trpC – Indole-3-glycerol phosphate synthase, Zymomonas mobilis [Q5NQ36]

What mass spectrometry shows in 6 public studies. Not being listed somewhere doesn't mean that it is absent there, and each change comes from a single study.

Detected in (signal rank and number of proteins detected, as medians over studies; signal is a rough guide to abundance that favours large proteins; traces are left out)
cultured cells — rank 790 of 1500 (6 studies, 660 to 940)

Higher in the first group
sucrose-adapted growth vs glucose growth [extracellular fraction (culture supernatant) of Zymomonas mobilis ZM4 expressing Caulobacter crescentus glycosyl hydrolase GH3]: 4.7× (n=3)
50% hydrolysate vs minimal medium [Zymomonas mobilis ZM4 cultures grown anaerobically]: 1.6× (n=3)

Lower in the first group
cellobiose-adapted growth vs glucose growth [cell pellets of Zymomonas mobilis ZM4 expressing Caulobacter crescentus glycosyl hydrolase GH3]: 1.8× (n=3)
aerobic vs anaerobic growth, rich medium, stationary phase [Zymomonas mobilis ZM4 cells grown in rich medium with glucose]: 2.1× (n=3)